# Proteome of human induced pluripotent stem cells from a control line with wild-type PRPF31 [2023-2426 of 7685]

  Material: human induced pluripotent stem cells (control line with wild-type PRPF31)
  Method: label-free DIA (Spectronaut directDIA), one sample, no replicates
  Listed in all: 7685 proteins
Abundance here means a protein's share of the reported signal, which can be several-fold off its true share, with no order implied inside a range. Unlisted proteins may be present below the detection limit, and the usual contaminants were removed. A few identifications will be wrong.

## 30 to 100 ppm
gene name,protein name
AARSD1,Alanyl-tRNA editing protein Aarsd1
ABHD10,"Palmitoyl-protein thioesterase ABHD10, mitochondrial"
ABI1,Abl interactor 1
ADI1,Acireductone dioxygenase
ADK,Adenosine kinase
ADNP,Activity-dependent neuroprotector homeobox protein
ADO,2-aminoethanethiol dioxygenase
ADPRM,Manganese-dependent ADP-ribose/CDP-alcohol diphosphatase
ADPRS,ADP-ribosylhydrolase ARH3
ADRM1,Proteasomal ubiquitin receptor ADRM1
AGL,Glycogen debranching enzyme
AGO1,Protein argonaute-1
AHCTF1,Protein ELYS
AIDA,"Axin interactor, dorsalization-associated protein"
AK1,Adenylate kinase isoenzyme 1
ALDH16A1,Aldehyde dehydrogenase family 16 member A1
ALDH6A1,"Methylmalonate-semialdehyde/malonate-semialdehyde dehydrogenase [acylating], mitochondrial"
ALG8,"Dolichyl pyrophosphate Glc1Man9GlcNAc2 alpha-1,3-glucosyltransferase"
ANK2,Ankyrin-2
ANLN,Anillin
AP2A2,AP-2 complex subunit alpha-2
APLP2,Amyloid beta precursor like protein 2
AQR,RNA helicase aquarius
ARFGEF1,Brefeldin A-inhibited guanine nucleotide-exchange protein 1
ARHGAP17,Rho GTPase-activating protein 17
ARID3A,AT-rich interactive domain-containing protein 3A
ARL2,ADP-ribosylation factor-like protein 2
ARL6IP4,ADP-ribosylation factor-like protein 6-interacting protein 4
ARMC1,Armadillo repeat-containing protein 1
ATL2,Atlastin-2
ATP1B1,Sodium/potassium-transporting ATPase subunit beta-1
ATP6V1C1,V-type proton ATPase subunit C 1
ATRAID,All-trans retinoic acid-induced differentiation factor
BACC1,BPTF-associated chromatin complex component 1
BID,BH3-interacting domain death agonist
BLVRB,Flavin reductase (NADPH)
BOD1,Biorientation of chromosomes in cell division protein 1
BRK1,Protein BRICK1
BROX,BRO1 domain-containing protein BROX
BUB1B,Mitotic checkpoint serine/threonine-protein kinase BUB1 beta
C11orf54,Ester hydrolase C11orf54
CALB1,Calbindin
CBL,E3 ubiquitin-protein ligase CBL
CCDC106,Coiled-coil domain-containing protein 106
CCDC12,Coiled-coil domain-containing protein 12
CCNB2,G2/mitotic-specific cyclin-B2
CCNK,Cyclin-K
CD2BP2,CD2 antigen cytoplasmic tail-binding protein 2
CD9,CD9 antigen
CDC20,Cell division cycle protein 20 homolog
CDC23,Cell division cycle protein 23 homolog
CDCA8,Borealin
CDK2,Cyclin-dependent kinase 2
CDK9,Cyclin-dependent kinase 9
CERT1,Ceramide transfer protein
CFAP298,Cilia- and flagella-associated protein 298
CGN,Cingulin
CHAF1B,Chromatin assembly factor 1 subunit B
CHEK1,Serine/threonine-protein kinase Chk1
CHMP2B,Charged multivesicular body protein 2b
CISD1,CDGSH iron-sulfur domain-containing protein 1
CLASP1,CLIP-associating protein 1
CLPTM1,Putative lipid scramblase CLPTM1
CNOT10,CCR4-NOT transcription complex subunit 10
CNOT2,CCR4-NOT transcription complex subunit 2
CNOT3,CCR4-NOT transcription complex subunit 3
CNOT9,CCR4-NOT transcription complex subunit 9
COIL,Coilin
CPD,Carboxypeptidase D
CPSF4,Cleavage and polyadenylation specificity factor subunit 4
CREB1,Cyclic AMP-responsive element-binding protein 1
CRNKL1,Crooked neck-like protein 1
CTR9,RNA polymerase-associated protein CTR9 homolog
CUL4A,Cullin-4A
CWC15,Spliceosome-associated protein CWC15 homolog
DBNL,Drebrin-like protein
DCPS,m7GpppX diphosphatase
DCTD,Deoxycytidylate deaminase
DDI2,Protein DDI1 homolog 2
DDX20,Probable ATP-dependent RNA helicase DDX20
DDX49,Probable ATP-dependent RNA helicase DDX49
DHRS4,Dehydrogenase/reductase SDR family member 4
DHX29,ATP-dependent RNA helicase DHX29
DHX37,Probable ATP-dependent RNA helicase DHX37
DNA2,DNA replication ATP-dependent helicase/nuclease DNA2
DNAJC10,DnaJ homolog subfamily C member 10
DNAJC3,DnaJ homolog subfamily C member 3
DNTTIP2,Deoxynucleotidyltransferase terminal-interacting protein 2
DPF2,Zinc finger protein ubi-d4
DPH5,Diphthine methyl ester synthase
DRAP1,Dr1-associated corepressor
DSP,Desmoplakin
ECI2,Enoyl-CoA delta isomerase 2
EFHD2,EF-hand domain-containing protein D2
EFL1,Elongation factor-like GTPase 1
EHD1,EH domain-containing protein 1
EHD3,EH domain-containing protein 3
EHMT2,Histone-lysine N-methyltransferase EHMT2
EIF2B3,Translation initiation factor eIF2B subunit gamma
EIF4E2,Eukaryotic translation initiation factor 4E type 2
EMC7,Endoplasmic reticulum membrane protein complex subunit 7
EMC8,ER membrane protein complex subunit 8
EMG1,Ribosomal RNA small subunit methyltransferase NEP1
ENO2,Gamma-enolase
EPB41,Protein 4.1
ERAL1,"GTPase Era, mitochondrial"
ERCC6L,DNA excision repair protein ERCC-6-like
ERO1A,ERO1-like protein alpha
FAHD2A,"Oxaloacetate tautomerase FAHD2A, mitochondrial"
FAM136A,Protein FAM136A
FAM98A,Protein FAM98A
FASTKD2,"FAST kinase domain-containing protein 2, mitochondrial"
FBXO22,F-box only protein 22
FHL2,Four and a half LIM domains protein 2
FHL3,Four and a half LIM domains protein 3
FIP1L1,Pre-mRNA 3'-end-processing factor FIP1
FLAD1,FAD synthase
GABPA,GA-binding protein alpha chain
GALK1,Galactokinase
GAPVD1,GTPase-activating protein and VPS9 domain-containing protein 1
GCLC,Glutamate--cysteine ligase catalytic subunit
GET4,Golgi to ER traffic protein 4 homolog
GINS3,DNA replication complex GINS protein PSF3
GINS4,DNA replication complex GINS protein SLD5
GIPC1,PDZ domain-containing protein GIPC1
GIT1,ARF GTPase-activating protein GIT1
GNL3L,Guanine nucleotide-binding protein-like 3-like protein
GORASP2,Golgi reassembly-stacking protein 2
GPT2,Alanine aminotransferase 2
GPX4,Phospholipid hydroperoxide glutathione peroxidase GPX4
GRWD1,Glutamate-rich WD repeat-containing protein 1
GSS,Glutathione synthetase
GTF2F1,General transcription factor IIF subunit 1
GTF3C2,General transcription factor 3C polypeptide 2
HDHD5,Haloacid dehalogenase-like hydrolase domain-containing 5
HEATR3,HEAT repeat-containing protein 3
HECTD1,E3 ubiquitin-protein ligase HECTD1
HGH1,Protein HGH1 homolog
HGS,Hepatocyte growth factor-regulated tyrosine kinase substrate
HIP1,Huntingtin-interacting protein 1
HMOX1,Heme oxygenase 1
HMOX2,Heme oxygenase 2
HPF1,Histone PARylation factor 1
HSPG2,Basement membrane-specific heparan sulfate proteoglycan core protein
IER3IP1,Immediate early response 3-interacting protein 1
IFT27,Intraflagellar transport protein 27 homolog
ILVBL,2-hydroxyacyl-CoA lyase 2
IMPA2,Inositol monophosphatase 2
INTS3,Integrator complex subunit 3
IPO8,Importin-8
IQGAP2,Ras GTPase-activating-like protein IQGAP2
ISOC1,Isochorismatase domain-containing protein 1
ITPA,Inosine triphosphate pyrophosphatase
IVD,"Isovaleryl-CoA dehydrogenase, mitochondrial"
IVNS1ABP,Influenza virus NS1A-binding protein
KDM3B,Lysine-specific demethylase 3B
KEAP1,Kelch-like ECH-associated protein 1
KIF1C,Kinesin-like protein KIF1C
KIF22,Kinesin-like protein KIF22
KIN,DNA/RNA-binding protein KIN17
KTN1,Kinectin
LAMTOR2,Ragulator complex protein LAMTOR2
LARS2,"Leucine--tRNA ligase, mitochondrial"
LETM1,Mitochondrial proton/calcium exchanger protein
LIN28B,Protein lin-28 homolog B
LLGL1,Lethal(2) giant larvae protein homolog 1
LRBA,Lipopolysaccharide-responsive and beige-like anchor protein
LRWD1,Leucine-rich repeat and WD repeat-containing protein 1
LSG1,Large subunit GTPase 1 homolog
LSM5,U6 snRNA-associated Sm-like protein LSm5
LTV1,Protein LTV1 homolog
LUZP1,Leucine zipper protein 1
M6PR,Cation-dependent mannose-6-phosphate receptor
MAD2L2,Mitotic spindle assembly checkpoint protein MAD2B
MAGED1,Melanoma-associated antigen D1
MAIP1,"m-AAA protease-interacting protein 1, mitochondrial"
MAP4K4,Mitogen-activated protein kinase kinase kinase kinase 4
MAPK3,Mitogen-activated protein kinase 3
MARCKS,Myristoylated alanine-rich C-kinase substrate
MARK3,MAP/microtubule affinity-regulating kinase 3
MCCC2,"Methylcrotonoyl-CoA carboxylase beta chain, mitochondrial"
MCRIP1,Mapk-regulated corepressor-interacting protein 1
MEST,Mesoderm-specific transcript homolog protein
METTL13,eEF1A lysine and N-terminal methyltransferase
MIX23,Protein MIX23
MMP14,Matrix metalloproteinase-14
MRFAP1,MORF4 family-associated protein 1
MRI1,Methylthioribose-1-phosphate isomerase
MRPL1,Large ribosomal subunit protein uL1m
MRPL13,Large ribosomal subunit protein uL13m
MRPL23,Large ribosomal subunit protein uL23m
MRPL34,Large ribosomal subunit protein bL34m
MRPL4,Large ribosomal subunit protein uL4m
MRPL53,Large ribosomal subunit protein mL53
MRPL54,Large ribosomal subunit protein mL54
MRPS26,Small ribosomal subunit protein mS26
MRPS6,Small ribosomal subunit protein bS6m
MYCBP,c-Myc-binding protein
NAE1,NEDD8-activating enzyme E1 regulatory subunit
NAGK,N-acetyl-D-glucosamine kinase
NARS2,Asparaginyl-tRNA synthetase
NCAPG,Condensin complex subunit 3
NCBP2,Nuclear cap-binding protein subunit 2
NCDN,Neurochondrin
NDRG3,Protein NDRG3
NDUFA5,NADH dehydrogenase [ubiquinone] 1 alpha subcomplex subunit 5
NDUFA6,NADH dehydrogenase [ubiquinone] 1 alpha subcomplex subunit 6
NELFB,Negative elongation factor B
NELFCD,Negative elongation factor C/D
NGDN,Neuroguidin
NIBAN2,Protein Niban 2
NIF3L1,NIF3-like protein 1
NIPSNAP2,Protein NipSnap homolog 2
NIT1,Deaminated glutathione amidase
NLGN4X,"Neuroligin-4, X-linked"
NOL6,Nucleolar protein 6
NOP9,Nucleolar protein 9
NOSIP,Nitric oxide synthase-interacting protein
NRAS,GTPase NRas
NRBP1,Nuclear receptor-binding protein
NT5C2,Cytosolic purine 5'-nucleotidase
NUBP2,Cytosolic Fe-S cluster assembly factor NUBP2
NUCB2,Nucleobindin-2
NUP214,Nuclear pore complex protein Nup214
ORC2,Origin recognition complex subunit 2
OSBP,Oxysterol-binding protein 1
OSBPL10,Oxysterol-binding protein-related protein 10
OSBPL9,Oxysterol-binding protein-related protein 9
OSGEP,tRNA N6-adenosine threonylcarbamoyltransferase
OXSR1,Serine/threonine-protein kinase OSR1
P3H1,Prolyl 3-hydroxylase 1
P4HA1,Prolyl 4-hydroxylase subunit alpha-1
PAPOLA,Poly(A) polymerase alpha
PARD3,Partitioning defective 3 homolog
PARN,Poly(A)-specific ribonuclease PARN
PCID2,PCI domain-containing protein 2
PCYT2,Ethanolamine-phosphate cytidylyltransferase
PDCD2L,Programmed cell death protein 2-like
PDS5B,Sister chromatid cohesion protein PDS5 homolog B
PEF1,Peflin
PHAX,Phosphorylated adapter RNA export protein
PICALM,Phosphatidylinositol-binding clathrin assembly protein
PIK3C2A,Phosphatidylinositol 4-phosphate 3-kinase C2 domain-containing subunit alpha
PIN1,Peptidyl-prolyl cis-trans isomerase NIMA-interacting 1
PIP4K2C,Phosphatidylinositol 5-phosphate 4-kinase type-2 gamma
PIR,Pirin
PLCG1,"1-phosphatidylinositol 4,5-bisphosphate phosphodiesterase gamma-1"
PLEKHA5,Pleckstrin homology domain-containing family A member 5
PLK1,Serine/threonine-protein kinase PLK1
PMM2,Phosphomannomutase 2
PMVK,Phosphomevalonate kinase
POGZ,Pogo transposable element with ZNF domain
POLA2,DNA polymerase alpha subunit B
POLE3,DNA polymerase epsilon subunit 3
POLR1A,DNA-directed RNA polymerase I subunit RPA1
POLR2G,DNA-directed RNA polymerase II subunit RPB7
POLR3A,DNA-directed RNA polymerase III subunit RPC1
POU2F1,"POU domain, class 2, transcription factor 1"
PPIE,Peptidyl-prolyl cis-trans isomerase E
PPIL4,Peptidyl-prolyl cis-trans isomerase-like 4
PPME1,Protein phosphatase methylesterase 1
PPP1R8,Nuclear inhibitor of protein phosphatase 1
PPP2R5C,Serine/threonine-protein phosphatase 2A 56 kDa regulatory subunit gamma isoform
PPP2R5E,Serine/threonine-protein phosphatase 2A 56 kDa regulatory subunit epsilon isoform
PPP3CA,Protein phosphatase 3 catalytic subunit alpha
PPP3CB,Serine/threonine-protein phosphatase 2B catalytic subunit beta isoform
PRIM2,DNA primase large subunit
PRKAR2A,cAMP-dependent protein kinase type II-alpha regulatory subunit
PRORP,Mitochondrial ribonuclease P catalytic subunit
PRPF31,U4/U6 small nuclear ribonucleoprotein Prp31
PRPSAP2,Phosphoribosyl pyrophosphate synthase-associated protein 2
PRRC2A,Protein PRRC2A
PSMD10,26S proteasome non-ATPase regulatory subunit 10
PTK2,Focal adhesion kinase 1
PTMA,Prothymosin alpha
PTPN12,Tyrosine-protein phosphatase non-receptor type 12
PYCARD,Apoptosis-associated speck-like protein containing a CARD
PYCR2,Pyrroline-5-carboxylate reductase 2
QDPR,Dihydropteridine reductase
RAB3GAP2,Rab3 GTPase-activating protein non-catalytic subunit
RAB5C,Ras-related protein Rab-5C
RABL3,Rab-like protein 3
RABL6,Rab-like protein 6
RAE1,mRNA export factor RAE1
RBBP5,Retinoblastoma-binding protein 5
RBM12B,RNA-binding protein 12B
RBM22,Pre-mRNA-splicing factor RBM22
RBM26,RNA-binding protein 26
RBM27,RNA-binding protein 27
RBM28,RNA-binding protein 28
RBM34,RNA-binding protein 34
RBM42,RNA-binding protein 42
RBMS2,"RNA-binding motif, single-stranded-interacting protein 2"
RFC1,Replication factor C subunit 1
RHOT1,Mitochondrial Rho GTPase 1
RIOX1,Ribosomal oxygenase 1
RNF20,E3 ubiquitin-protein ligase BRE1A
RP2,Protein XRP2
RPAP3,RNA polymerase II-associated protein 3
RPE,Ribulose-phosphate 3-epimerase
RPF1,Ribosome production factor 1
RPL7L1,Ribosomal protein uL30-like
RPP30,Ribonuclease P protein subunit p30
RPRD1B,Regulation of nuclear pre-mRNA domain-containing protein 1B
RTF1,RNA polymerase-associated protein RTF1 homolog
SAMHD1,Deoxynucleoside triphosphate triphosphohydrolase SAMHD1
SARS2,"Serine--tRNA ligase, mitochondrial"
SBDS,Ribosome maturation protein SBDS
SCRIB,Protein scribble homolog
SDHB,"Succinate dehydrogenase [ubiquinone] iron-sulfur subunit, mitochondrial"
SEC24D,Protein transport protein Sec24D
SEC61A2,Protein transport protein Sec61 subunit alpha isoform 2
SEPTIN6,Septin-6
SGPL1,Sphingosine-1-phosphate lyase 1
SH3GLB1,Endophilin-B1
SKA3,Spindle and kinetochore-associated protein 3
SLC25A22,Mitochondrial glutamate carrier 1
SLC7A1,High affinity cationic amino acid transporter 1
SLX9,Ribosome biogenesis protein SLX9 homolog
SMARCAD1,SWI/SNF-related matrix-associated actin-dependent regulator of chromatin subfamily A containing DEAD/H box 1
SMARCB1,SWI/SNF-related matrix-associated actin-dependent regulator of chromatin subfamily B member 1
SMCHD1,Structural maintenance of chromosomes flexible hinge domain-containing protein 1
SMYD5,Protein-lysine N-trimethyltransferase SMYD5
SNCB,Beta-synuclein
SNX6,Sorting nexin-6
SOD2,"Superoxide dismutase [Mn], mitochondrial"
SORL1,Sortilin-related receptor
SPINT1,Kunitz-type protease inhibitor 1
SPRYD4,SPRY domain-containing protein 4
SPTBN2,"Spectrin beta chain, non-erythrocytic 2"
SPTLC2,Serine palmitoyltransferase 2
SS18,Protein SSXT
SSBP4,Single-stranded DNA-binding protein 4
STRN,Striatin
STXBP2,Syntaxin-binding protein 2
SUGP2,SURP and G-patch domain-containing protein 2
SURF6,Surfeit locus protein 6
SYMPK,Symplekin
TBC1D13,TBC1 domain family member 13
TBC1D15,TBC1 domain family member 15
TBL1X,F-box-like/WD repeat-containing protein TBL1X
TCEAL4,Transcription elongation factor A protein-like 4
TELO2,Telomere length regulation protein TEL2 homolog
TFB1M,"Dimethyladenosine transferase 1, mitochondrial"
THAP11,THAP domain-containing protein 11
THUMPD3,tRNA (guanine(6)-N(2))-methyltransferase THUMP3
TIMM23,Mitochondrial import inner membrane translocase subunit Tim23
TIMM8A,Mitochondrial import inner membrane translocase subunit Tim8 A
TIPRL,TIP41-like protein
TMED4,Transmembrane emp24 domain-containing protein 4
TMEM11,"Transmembrane protein 11, mitochondrial"
TMEM126A,Transmembrane protein 126A
TMEM214,Transmembrane protein 214
TMX2,Thioredoxin-related transmembrane protein 2
TP53RK,EKC/KEOPS complex subunit TP53RK
TRA2A,Transformer-2 protein homolog alpha
TRIP10,Cdc42-interacting protein 4
TRIP12,E3 ubiquitin-protein ligase TRIP12
TRIP6,Thyroid receptor-interacting protein 6
TSFM,"Elongation factor Ts, mitochondrial"
TSG101,Tumor susceptibility gene 101 protein
TSNAX,Translin-associated protein X
TSPAN3,Tetraspanin-3
TSR2,Pre-rRNA-processing protein TSR2 homolog
TST,Thiosulfate sulfurtransferase
TTI1,TELO2-interacting protein 1 homolog
TXN2,"Thioredoxin, mitochondrial"
TXNDC9,Thioredoxin domain-containing protein 9
UBE2Z,Ubiquitin-conjugating enzyme E2 Z
UBE3A,Ubiquitin-protein ligase E3A
UBE4B,Ubiquitin conjugation factor E4 B
UBL7,Ubiquitin-like protein 7
UBXN7,UBX domain-containing protein 7
UCK2,Uridine-cytidine kinase 2
UFL1,E3 UFM1-protein ligase 1
UGT3A2,UDP-glucuronosyltransferase 3A2
UNC45A,Protein unc-45 homolog A
UNG,Uracil-DNA glycosylase
UQCR10,Cytochrome b-c1 complex subunit 9
UQCRQ,Cytochrome b-c1 complex subunit 8
USP1,Ubiquitin carboxyl-terminal hydrolase 1
USP28,Ubiquitin carboxyl-terminal hydrolase 28
UTP11,Probable U3 small nucleolar RNA-associated protein 11
VAT1L,Synaptic vesicle membrane protein VAT-1 homolog-like
VPS25,Vacuolar protein-sorting-associated protein 25
WDR33,pre-mRNA 3' end processing protein WDR33
WDR46,WD repeat-containing protein 46
WDR5,WD repeat-containing protein 5
WDR70,WD repeat-containing protein 70
WDR74,WD repeat-containing protein 74
WNK1,Serine/threonine-protein kinase WNK1
YAP1,Transcriptional coactivator YAP1
YME1L1,ATP-dependent zinc metalloprotease YME1L1
YTHDC2,3'-5' RNA helicase YTHDC2
ZCCHC3,Zinc finger CCHC domain-containing protein 3
ZIC2,Zinc finger protein ZIC 2
ZMPSTE24,CAAX prenyl protease 1 homolog
ZMYM4,Zinc finger MYM-type protein 4
ZNF281,Zinc finger protein 281
ZNF462,Zinc finger protein 462
ZNF512,Zinc finger protein 512
ZPR1,Zinc finger protein ZPR1
ZSCAN10,Zinc finger and SCAN domain-containing protein 10
ZW10,Centromere/kinetochore protein zw10 homolog